== Emd (Emerin), Rattus norvegicus ==

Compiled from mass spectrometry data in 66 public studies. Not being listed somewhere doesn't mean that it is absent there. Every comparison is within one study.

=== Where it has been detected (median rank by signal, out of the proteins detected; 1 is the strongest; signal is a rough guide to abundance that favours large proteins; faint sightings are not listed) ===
- bone marrow mesenchymal stromal cells — rank 690 of 7300 (1 study)
- astrocytes — rank 720 of 3700 (1 study)
- heart primordium — rank 1000 of 7200 (1 study)
- NR8383 cells — rank 750 of 3700 (2 studies, 640 to 870)
- primitive heart tube — rank 1100 of 7100 (1 study)
- glomerulus — rank 1200 of 6200 (1 study)
- cultured neuronal cells — rank 1400 of 6300 (1 study)
- NR8383 macrophages — rank 650 of 1300 (1 study)
- cardiac fibroblasts — rank 1000 of 2800 (1 study)
- spleen — rank 1100 of 2600 (1 study)
- RCS cells — rank 1300 of 3400 (1 study)
- R28 cells — rank 1500 of 4200 (1 study)
- INS-1 cells — rank 1600 of 5000 (1 study)
- lung — rank 1700 of 5100 (3 studies, 1200 to 2500)
- kidney tubules — rank 1800 of 5900 (1 study)
- atrial cardiomyocytes — rank 1600 of 4400 (1 study)
- Sertoli cells — rank 1600 of 4400 (1 study)
- INS-1 832/13 cells — rank 1400 of 3200 (1 study)
- heart ventricle — rank 1200 of 2100 (1 study)
- PC12 cells — rank 1600 of 3700 (2 studies, 1200 to 2100)
- cerebellar white matter — rank 1900 of 4900 (1 study)
- spinal cord — rank 2200 of 6200 (3 studies, 1300 to 2500)
- cardiomyocytes — rank 1700 of 4000 (3 studies, 1200 to 2100)
- INS-1E cells — rank 2200 of 6300 (2 studies, 1700 to 2700)
- cerebellum molecular layer — rank 2200 of 5100 (1 study)
- heart — rank 2100 of 4400 (7 studies, 920 to 3000)
- brain — rank 2500 of 6100 (2 studies, 2200 to 2700)
- liver — rank 2500 of 5900 (2 studies, 2100 to 2800)
- submandibular gland — rank 2200 of 4700 (1 study)
- right atrium — rank 2500 of 5700 (1 study)
- trigeminal ganglion — rank 2300 of 4800 (1 study)
- cortical neurons — rank 2300 of 4700 (1 study)
- cerebral cortex — rank 2100 of 3900 (1 study)
- nucleus accumbens — rank 2700 of 5900 (2 studies, 2200 to 3100)
- left ventricle — rank 2600 of 5400 (1 study)
- left atrium — rank 2700 of 5600 (1 study)
- skeletal muscle — rank 2100 of 3400 (1 study)
- medial amygdala — rank 2500 of 4500 (1 study)
- heart left ventricle — rank 2200 of 3600 (2 studies, 2000 to 2400)
- hippocampus — rank 2700 of 5200 (6 studies, 2100 to 3200)
- medial prefrontal cortex — rank 2600 of 4500 (1 study)
- right ventricle — rank 2900 of 5300 (1 study)
- lateral septum — rank 2400 of 3800 (1 study)
- thymus — rank 2500 of 3800 (1 study)
- neurointermediate lobe of pituitary — rank 3700 of 7400 (2 studies, 3000 to 4300)
- kidney — rank 4200 of 7300 (3 studies, 3000 to 4200)

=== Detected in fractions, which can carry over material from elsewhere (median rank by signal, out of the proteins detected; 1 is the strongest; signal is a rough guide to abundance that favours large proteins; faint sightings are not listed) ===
- L6 myoblasts, membranes — rank 210 of 6200 (1 study)
- INS-1E cells, nucleus — rank 1200 of 9300 (1 study)
- brain, synaptic vesicles — rank 760 of 3200 (1 study)
- INS-1E cells, membranes — rank 1400 of 9300 (1 study)
- liver, microsomes — rank 1600 of 5400 (1 study)

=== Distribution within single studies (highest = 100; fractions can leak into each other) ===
- lung 100, skeletal muscle 65, kidney 42, testis 26
- microvascular fragment spheroids 100, angiotumoroids 55, tumor cell spheroids 50
- fractions of INS-1E cells: nucleus 100, membranes 61, whole 26

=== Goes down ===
- angiotumoroids of primary rat breast tumor cells co-cultured with adipose-derived microvascular fragments in low-attachment culture vs spheroids of rat adipose-derived microvascular fragments grown in low-attachment culture | angiotumoroid (tumor cells plus microvascular fragments) vs microvascular fragment spheroid | 1.8-fold (n=4)
- membrane-enriched fraction of rat L6 myoblast cell line differentiated into myotubes | 1 day of differentiation vs undifferentiated myoblasts | 1.4-fold (n=3)
- membrane-enriched fraction of rat L6 myoblast cell line differentiated into myotubes | 3 days of differentiation vs undifferentiated myoblasts | 1.4-fold (n=3)
- liver microsomal fraction of adult male Wistar rats | morphine (10 mg/kg daily, 10 days) vs saline control | 1.5-fold (n=3)
- primary cells from DMBA-induced mammary tumours of female Wistar rats, expanded in culture | 3D spheroid culture vs 2D monolayer culture | 1.5-fold (n=5)

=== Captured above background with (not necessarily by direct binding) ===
- streptavidin pull-downs of pacSph-labelled sphingolipid-protein complexes from Sgpl1-knockout rat Ins1E cells | UV crosslinking vs no UV, after pacSph labelling | 4.2-fold (n=4, technical repeats)
- RFP-Trap pull-downs from neonatal rat ventricular myocytes | PDE2A2-mCherry pull-down vs mCherry alone | quantified only in PDE2A2 bait (n=3)
- RFP-Trap pull-downs from neonatal rat ventricular myocytes | PDE3A1-mCherry pull-down vs mCherry alone | quantified only in PDE3A1 bait (n=3)
- RFP-Trap pull-downs from neonatal rat ventricular myocytes | PDE3A2-mCherry pull-down vs mCherry alone | quantified only in PDE3A2 bait (n=3)

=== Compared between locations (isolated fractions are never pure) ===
- Rattus norvegicus | cardiac fibroblasts vs cardiomyocytes | 2.3-fold higher (n=3)
- Rattus norvegicus INS-1E cells | membrane fraction vs total lysate | 1.9-fold higher (n=3)
- Rattus norvegicus INS-1E cells | nucleus vs total lysate | 3.6-fold higher (n=3)
- Rattus norvegicus | kidney vs lung | 3-fold lower (n=8, technical repeats)
- Rattus norvegicus | lung vs kidney | 2.2-fold higher (n=4)

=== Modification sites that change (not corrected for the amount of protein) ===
- S143 phosphorylation (Q63190): differentiated rat L6 myotubes | hyperosmotic stress vs untreated | 2.2-fold higher (n=3)
- S144 phosphorylation (Q63190): differentiated rat L6 myotubes | hyperosmotic stress vs untreated | 2.9-fold higher (n=3)
- S69 phosphorylation (Q63190): differentiated rat L6 myotubes | DNP vs untreated | 2.5-fold lower (n=4)
- S69 phosphorylation (Q63190): differentiated rat L6 myotubes | aripiprazole vs untreated | 1.7-fold lower (n=4)
- S69 phosphorylation (Q63190): differentiated rat L6 myotubes | thapsigargin vs untreated | 1.6-fold higher (n=4)
- S69 phosphorylation (Q63190): differentiated rat L6 myotubes | hyperosmotic stress vs untreated | 2.7-fold higher (n=3)
- S72 phosphorylation (Q63190): differentiated rat L6 myotubes | DNP vs untreated | 2.4-fold lower (n=4)
- S72 phosphorylation (Q63190): differentiated rat L6 myotubes | aripiprazole vs untreated | 1.7-fold lower (n=4)
- S72 phosphorylation (Q63190): differentiated rat L6 myotubes | thapsigargin vs untreated | 1.6-fold higher (n=4)
- S72 phosphorylation (Q63190): differentiated rat L6 myotubes | hyperosmotic stress vs untreated | 2.7-fold higher (n=3)
- S88 phosphorylation (Q63190): differentiated rat L6 myotubes | thapsigargin vs untreated | 1.6-fold higher (n=4)